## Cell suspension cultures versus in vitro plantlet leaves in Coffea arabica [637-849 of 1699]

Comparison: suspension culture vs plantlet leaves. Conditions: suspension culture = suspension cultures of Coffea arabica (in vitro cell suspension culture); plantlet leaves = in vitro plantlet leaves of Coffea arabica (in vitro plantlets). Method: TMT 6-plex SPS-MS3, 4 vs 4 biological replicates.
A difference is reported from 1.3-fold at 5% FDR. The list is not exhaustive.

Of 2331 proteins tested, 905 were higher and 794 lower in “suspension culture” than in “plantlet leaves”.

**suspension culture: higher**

| id | protein | organism | fold | consistent replicates |
| --- | --- | --- | --- | --- |
| CDP03756 | Dolichyl-diphosphooligosaccharide--protein glycosyltransferase subunit 2 |  | 2.3x | 4/4 |
| CDO98534 |  |  | 2.3x | 4/4 |
| RPL30 | Large ribosomal subunit protein eL30 | Zea mays | 2.2x | 4/4 |
| AVPL2 | Pyrophosphate-energized membrane proton pump 3 | Arabidopsis thaliana | 2.2x | 4/4 |
| CDP11459 | Glutathione transferase GST 23 |  | 2.2x | 4/4 |
| CDP15004 | 4-coumarate--CoA ligase-like 9 |  | 2.2x | 4/4 |
| CDP04332 | Leucine aminopeptidase |  | 2.2x | 4/4 |
| CDO97818 | 25.3 kDa vesicle transport protein |  | 2.2x | 4/4 |
| CDP19062 | 60S ribosomal protein L13-1 |  | 2.2x | 4/4 |
| CDO98787 | Probable acyl-activating enzyme 5, peroxisomal |  | 2.2x | 4/4 |
| CDP21095 | 60S ribosomal protein L30 |  | 2.2x | 4/4 |
| CDP18996 |  |  | 2.2x | 4/4 |
| CDP03275 | Dolichyl-diphosphooligosaccharide--protein glycosyltransferase subunit STT3A |  | 2.2x | 4/4 |
| CDP19676 | Calcium-dependent protein kinase SK5 |  | 2.2x | 4/4 |
| CDP07877 |  |  | 2.2x | 4/4 |
| CDO98283 |  |  | 2.2x | 4/4 |
| CDP15319 | Eukaryotic initiation factor 4A-III homolog |  | 2.2x | 4/4 |
| CDO99575 |  |  | 2.2x | 4/4 |
| CDP21255 |  |  | 2.2x | 4/4 |
| CDP03767 |  |  | 2.2x | 4/4 |
| CDP17103 |  |  | 2.2x | 4/4 |
| CDP15340 | Pyruvate kinase 2, cytosolic |  | 2.2x | 4/4 |
| CDO97866 | Phospholipid:diacylglycerol acyltransferase 1 |  | 2.2x | 4/4 |
| CDO97476 | Aminotransferase ALD1, chloroplastic |  | 2.2x | 4/4 |
| CDP19302 |  |  | 2.2x | 4/4 |
| CDP15577 | Succinate dehydrogenase subunit 6, mitochondrial |  | 2.2x | 4/4 |
| CDP14587 |  |  | 2.2x | 4/4 |
| CDP19955 |  |  | 2.2x | 4/4 |
| AHA8 | ATPase 8, plasma membrane-type | Arabidopsis thaliana | 2.2x | 4/4 |
| CDP04140 | Caltractin |  | 2.2x | 4/4 |
| CDO99385 | Chaperonin CPN60-2, mitochondrial |  | 2.2x | 4/4 |
| CDP09905 | Hsp70-Hsp90 organizing protein 3 |  | 2.2x | 4/4 |
| CDP02710 | Protease Do-like 7 |  | 2.2x | 4/4 |
| CDP10758 | Germacrene A hydroxylase |  | 2.1x | 4/4 |
| CDP00063 | Enoyl-CoA delta isomerase 1, peroxisomal |  | 2.1x | 4/4 |
| P25795 | Aldehyde dehydrogenase family 7 member A1 | Pisum sativum | 2.1x | 4/4 |
| CDP14332 | 3-oxoacyl-[acyl-carrier-protein] reductase, chloroplastic |  | 2.1x | 4/4 |
| CDP17861 | 2,3-bisphosphoglycerate-independent phosphoglycerate mutase |  | 2.1x | 4/4 |
| CDP11509 | NADPH--cytochrome P450 reductase |  | 2.1x | 4/4 |
| RPS15A | Small ribosomal subunit protein uS8 | Daucus carota | 2.1x | 4/4 |
| CDP08271 | ATP-dependent zinc metalloprotease FTSH 4, mitochondrial |  | 2.1x | 4/4 |
| CDP15766 | Succinate dehydrogenase [ubiquinone] iron-sulfur subunit 2, mitochondrial |  | 2.1x | 4/4 |
| CDP19933 |  |  | 2.1x | 4/4 |
| CDP02802 | Dolichyl-diphosphooligosaccharide--protein glycosyltransferase 48 kDa subunit |  | 2.1x | 4/4 |
| CDP08198 | ATP-dependent 6-phosphofructokinase 7 |  | 2.1x | 4/4 |
| CDO97936 | Ubiquitin carboxyl-terminal hydrolase 6 |  | 2.1x | 4/4 |
| CDP02599 | PUTATIVE PSEUDOGENE: Putative mitochondrial outer membrane protein porin 5 |  | 2.1x | 4/4 |
| CDO99576 | Proline iminopeptidase |  | 2.1x | 4/4 |
| CDO98754 |  |  | 2.1x | 4/4 |
| CDO97948 | IAA-amino acid hydrolase ILR1-like 4 |  | 2.1x | 4/4 |
| CDP05316 | 21 kDa protein |  | 2.1x | 4/4 |
| CDP15780 | Probable inactive purple acid phosphatase 27 |  | 2.1x | 4/4 |
| CDP16858 | Alanine--tRNA ligase |  | 2.1x | 4/4 |
| CDP03367 |  |  | 2.1x | 4/4 |
| CDP02254 | Cystathionine gamma-synthase 1, chloroplastic |  | 2.1x | 4/4 |
| CDO98200 | Acetylornithine aminotransferase, mitochondrial |  | 2.1x | 4/4 |
| CDO99144 |  |  | 2.1x | 4/4 |
| CDP05711 | Protein disulfide isomerase-like 2-3 |  | 2.1x | 4/4 |
| CDP17087 | DnaJ protein ERDJ3B |  | 2.1x | 4/4 |
| CDP06469 |  |  | 2.1x | 4/4 |
| CDP09135 | Tubulin beta-8 chain |  | 2.1x | 4/4 |
| CDO99132 | GDP-mannose 3,5-epimerase |  | 2.1x | 4/4 |
| CDP00087 | Very-long-chain enoyl-CoA reductase |  | 2.1x | 4/4 |
| CDP17195 | 60S ribosomal protein L22-2 |  | 2.1x | 4/4 |
| CDP07265 | Dolichyl-diphosphooligosaccharide--protein glycosyltransferase subunit 1A |  | 2.1x | 4/4 |
| CDP05740 | Putative aconitate hydratase, cytoplasmic |  | 2.1x | 4/4 |
| CDP18357 | Indole-3-acetic acid-amido synthetase GH3.17 |  | 2.1x | 4/4 |
| CDO98947 | Probable prolyl 4-hydroxylase 4 |  | 2.1x | 4/4 |
| CDO98335 |  |  | 2x | 4/4 |
| CDP05917 | Vesicle-fusing ATPase |  | 2x | 4/4 |
| CDP17101 | Argininosuccinate lyase |  | 2x | 4/4 |
| CDP06553 | Probable glutathione S-transferase |  | 2x | 4/4 |
| CDP09524 | Cystathionine beta-lyase, chloroplastic |  | 2x | 4/4 |
| CDO99456 | 60S ribosomal protein L13a-3 |  | 2x | 4/4 |
| CDO99938 |  |  | 2x | 4/4 |
| CDP01433 | Acyl-coenzyme A oxidase 2, peroxisomal |  | 2x | 4/4 |
| RPL10 | Large ribosomal subunit protein uL16 | Vitis riparia | 2x | 4/4 |
| CDP17189 |  |  | 2x | 4/4 |
| CDO98014 | Malonate--CoA ligase |  | 2x | 4/4 |
| CDO98860 | Translationally-controlled tumor protein homolog |  | 2x | 4/4 |
| CDP18960 |  |  | 2x | 4/4 |
| PFP-ALPHA | Pyrophosphate--fructose 6-phosphate 1-phosphotransferase subunit alpha | Solanum tuberosum | 2x | 4/4 |
| CDP18884 |  |  | 2x | 4/4 |
| CDP04423 |  |  | 2x | 4/4 |
| CDP17310 | Ferredoxin--NADP reductase, chloroplastic |  | 2x | 4/4 |
| CDP04872 | Heat shock 70 kDa protein 15 |  | 2x | 4/4 |
| CDP07587 | Allene oxide synthase 2, chloroplastic |  | 2x | 4/4 |
| CDP14600 | Germin-like protein subfamily 1 member 7 |  | 2x | 4/4 |
| CDP15561 | DnaJ protein homolog ANJ1 |  | 2x | 4/4 |
| CDO97229 | Basic secretory protease |  | 2x | 4/4 |
| CDP07114 | Protein disulfide isomerase-like 1-4 |  | 2x | 4/4 |
| CDP06299 | 60S ribosomal protein L18a |  | 2x | 4/4 |
| CDP18434 |  |  | 2x | 4/4 |
| CDP10300 | Probable aldo-keto reductase 2 |  | 2x | 4/4 |
| CDP04980 | Nascent polypeptide-associated complex subunit alpha-like protein 2 |  | 2x | 4/4 |
| CDP14134 | Zeatin O-glucosyltransferase |  | 2x | 4/4 |
| CDP08730 |  |  | 2x | 4/4 |
| CDP02560 | ABC transporter F family member 5 |  | 2x | 4/4 |
| CDO99659 | Universal stress protein PHOS34 |  | 2x | 4/4 |
| CDO97086 | Dynein assembly factor with WDR repeat domains 1 |  | 2x | 4/4 |
| RP-P0 | Large ribosomal subunit protein uL10 | Zea mays | 2x | 4/4 |
| CDP05035 | Luminal-binding protein 5 |  | 1.9x | 4/4 |
| CDP03586 | Probable plastidic glucose transporter 3 |  | 1.9x | 4/4 |
| CDP14998 | Gamma carbonic anhydrase-like 2, mitochondrial |  | 1.9x | 4/4 |
| SAHH | Adenosylhomocysteinase | Catharanthus roseus | 1.9x | 4/4 |
| CDP14345 | Proteasome subunit alpha type-3 |  | 1.9x | 4/4 |

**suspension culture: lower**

| gene or accession | description | organism | fold | consistent replicates |
| --- | --- | --- | --- | --- |
| EGY3 | Probable zinc metalloprotease EGY3, chloroplastic | Oryza sativa | 4.3x | 4/4 |
| CDP03297 |  |  | 4.3x | 4/4 |
| CDP14122 | Thioredoxin reductase NTRC |  | 4.3x | 4/4 |
| CDP04225 | Flavin mononucleotide hydrolase 1, chloroplatic |  | 4.3x | 4/4 |
| CDO99259 | Plastid-lipid-associated protein 6, chloroplastic |  | 4.3x | 4/4 |
| CDP06107 |  |  | 4.3x | 4/4 |
| CDP12035 | Probable aquaporin PIP1-2 |  | 4.3x | 4/4 |
| CDP10278 |  |  | 4.3x | 4/4 |
| CDP02496 |  |  | 4.2x | 4/4 |
| CDO97900 | Glyoxylate/succinic semialdehyde reductase 2, chloroplastic |  | 4.2x | 4/4 |
| CDP05319 |  |  | 4.2x | 4/4 |
| CDP05040 | Protein phosphatase 2C 57 |  | 4.2x | 4/4 |
| CDP15242 | Protein SUPPRESSOR OF QUENCHING 1, chloroplastic |  | 4.2x | 4/4 |
| rbcL | Ribulose bisphosphate carboxylase large chain | Piper cenocladum | 4.2x | 4/4 |
| rbcL | Ribulose bisphosphate carboxylase large chain | Carica papaya | 4.2x | 4/4 |
| CDO99943 | Cytosolic sulfotransferase 6 |  | 4.2x | 4/4 |
| CDP10787 | Monocopper oxidase-like protein SKS1 |  | 4.2x | 4/4 |
| CDP10970 |  |  | 4.1x | 4/4 |
| UGE-1 | UDP-glucose 4-epimerase 1 | Oryza sativa | 4.1x | 4/4 |
| CDP08484 |  |  | 4.1x | 4/4 |
| CDP09237 | Gamma-interferon-responsive lysosomal thiol protein |  | 4.1x | 4/4 |
| CDP14521 |  |  | 4.1x | 4/4 |
| CDP08579 |  |  | 4x | 4/4 |
| CDP01521 |  |  | 4x | 4/4 |
| CDP11493 | Aspartyl protease AED3 |  | 4x | 4/4 |
| CDP04106 | Ycf3-interacting protein 1, chloroplastic |  | 3.9x | 4/4 |
| CDP08560 |  |  | 3.9x | 4/4 |
| CDP10202 |  |  | 3.9x | 4/4 |
| CDP07496 | Eugenol synthase 1 |  | 3.9x | 4/4 |
| CDP01487 | Haloacid dehalogenase-like hydrolase domain-containing protein At4g39970 |  | 3.9x | 4/4 |
| CDP11359 | Aspartyl protease family protein At5g10770 |  | 3.9x | 4/4 |
| CDP10913 | 2-methylene-furan-3-one reductase |  | 3.9x | 4/4 |
| At5g65350 | Histone H3-like 5 | Arabidopsis thaliana | 3.9x | 4/4 |
| CDP08704 | Hydroquinone glucosyltransferase |  | 3.9x | 4/4 |
| CDP09730 | Alcohol dehydrogenase-like 7 |  | 3.9x | 4/4 |
| CDP01149 | Uncharacterized oxidoreductase At4g09670 |  | 3.8x | 4/4 |
| CDP07515 |  |  | 3.8x | 4/4 |
| CDP09904 | Elongation factor G-1, chloroplastic |  | 3.8x | 4/4 |
| psbB | Photosystem II CP47 reaction center protein | Angiopteris evecta | 3.8x | 4/4 |
| CDP06122 | Translation initiation factor IF-2, chloroplastic |  | 3.8x | 4/4 |
| CDP15310 | Carotene epsilon-monooxygenase, chloroplastic |  | 3.8x | 4/4 |
| CDP15435 | Signal recognition particle 54 kDa protein, chloroplastic |  | 3.8x | 4/4 |
| CDP06424 |  |  | 3.8x | 4/4 |
| CDP02112 |  |  | 3.8x | 4/4 |
| CDP13781 |  |  | 3.8x | 4/4 |
| CDP13926 | Uroporphyrinogen decarboxylase 2, chloroplastic |  | 3.7x | 4/4 |
| CDP01900 | Naringenin,2-oxoglutarate 3-dioxygenase |  | 3.7x | 4/4 |
| CDP05814 |  |  | 3.7x | 4/4 |
| CDP13717 | Fasciclin-like arabinogalactan protein 1 |  | 3.7x | 4/4 |
| CDP10249 | Nucleoid-associated protein At2g24020, chloroplastic |  | 3.7x | 4/4 |
| CDP20620 | Probable linoleate 9S-lipoxygenase 5 |  | 3.7x | 4/4 |
| CDP06380 | Serine/threonine-protein kinase STN8, chloroplastic |  | 3.7x | 4/4 |
| CDP03530 |  |  | 3.6x | 4/4 |
| P31082 | Stromal 70 kDa heat shock-related protein, chloroplastic | Cucurbita maxima | 3.6x | 4/4 |
| CDP00815 | Pectinesterase 2 |  | 3.6x | 4/4 |
| CDP18326 | Delta-aminolevulinic acid dehydratase 1, chloroplastic |  | 3.6x | 4/4 |
| CDP11410 | Abscisic stress-ripening protein 1 |  | 3.6x | 4/4 |
| CDO97766 | D-3-phosphoglycerate dehydrogenase 1, chloroplastic |  | 3.6x | 4/4 |
| CDP07321 | L-ascorbate oxidase homolog |  | 3.6x | 4/4 |
| CDP08640 |  |  | 3.6x | 4/4 |
| CDP15399 | Purple acid phosphatase 22 |  | 3.6x | 4/4 |
| CDP19907 | Anthocyanidin reductase ((2S)-flavan-3-ol-forming) |  | 3.6x | 4/4 |
| CDP14563 |  |  | 3.6x | 4/4 |
| CDP06648 | Probable histone H2B.1 |  | 3.5x | 4/4 |
| CDP11540 |  |  | 3.5x | 4/4 |
| GSA1 | Glutamate-1-semialdehyde 2,1-aminomutase, chloroplastic | Glycine max | 3.5x | 4/4 |
| CDP06507 |  |  | 3.5x | 4/4 |
| CDP14299 | Tubulin alpha-5 chain |  | 3.5x | 4/4 |
| CDP06601 | Protein TIC 62, chloroplastic |  | 3.5x | 4/4 |
| CDP00396 |  |  | 3.5x | 4/4 |
| CDO99712 | Thiamine thiazole synthase 2, chloroplastic |  | 3.5x | 4/4 |
| CDO97093 | Protein TIC 62, chloroplastic |  | 3.5x | 4/4 |
| CDP10191 |  |  | 3.5x | 4/4 |
| CDP09776 |  |  | 3.5x | 4/4 |
| CDO97336 |  |  | 3.5x | 4/4 |
| rbcL | Ribulose bisphosphate carboxylase large chain | Lolium perenne | 3.4x | 4/4 |
| CDP18539 | Plastid lipid-associated protein 3, chloroplastic |  | 3.4x | 4/4 |
| CDP17053 | Stachyose synthase |  | 3.4x | 4/4 |
| CDP13244 | Alpha-galactosidase |  | 3.4x | 4/4 |
| CDP20730 | Protein ASPARTIC PROTEASE IN GUARD CELL 1 |  | 3.4x | 4/4 |
| CDP06746 | Synaptotagmin-5 |  | 3.4x | 4/4 |
| CDP03304 |  |  | 3.4x | 4/4 |
| CDP19750 |  |  | 3.4x | 4/4 |
| CDP13378 |  |  | 3.4x | 4/4 |
| CDP01317 | Subtilisin-like protease SBT3 |  | 3.4x | 4/4 |
| CDP04109 | Plasma membrane-associated cation-binding protein 1 |  | 3.4x | 4/4 |
| CDP09547 | Ferredoxin-dependent glutamate synthase 1, chloroplastic/mitochondrial |  | 3.3x | 4/4 |
| P45582 | Beta-galactosidase | Asparagus officinalis | 3.3x | 4/4 |
| CDP15378 | 1,4-alpha-glucan-branching enzyme 1, chloroplastic/amyloplastic |  | 3.3x | 4/4 |
| CDP08770 |  |  | 3.3x | 4/4 |
| CDO98310 |  |  | 3.3x | 4/4 |
| psaA | Photosystem I P700 chlorophyll a apoprotein A1 | Liriodendron tulipifera | 3.3x | 4/4 |
| CDP00743 |  |  | 3.3x | 4/4 |
| CDP02226 | Protease Do-like 8, chloroplastic |  | 3.3x | 4/4 |
| CDP05125 | Anthocyanidin 5,3-O-glucosyltransferase |  | 3.3x | 4/4 |
| CDP03574 | Probable histone H2AXa |  | 3.2x | 4/4 |
| CDP08794 | L-3-cyanoalanine synthase 1, mitochondrial |  | 3.2x | 4/4 |
| CDP18933 | Aldehyde dehydrogenase 1 |  | 3.2x | 4/4 |
| CDP18583 | RuBisCO large subunit-binding protein subunit beta, chloroplastic |  | 3.2x | 4/4 |
| rps3 | Small ribosomal subunit protein uS3c | Coffea arabica | 3.2x | 4/4 |
| CDP04455 | Plastid-lipid-associated protein, chloroplastic |  | 3.2x | 4/4 |
| CDP13908 |  |  | 3.2x | 4/4 |
| CDP14353 |  |  | 3.1x | 4/4 |
| CDP15126 |  |  | 3.1x | 4/4 |
| CDO97383 | Fructose-1,6-bisphosphatase, chloroplastic |  | 3.1x | 4/4 |
| CDP06093 | Polyphenol oxidase I, chloroplastic |  | 3.1x | 4/4 |
| CDP03289 | Probable lactoylglutathione lyase, chloroplastic |  | 3.1x | 4/4 |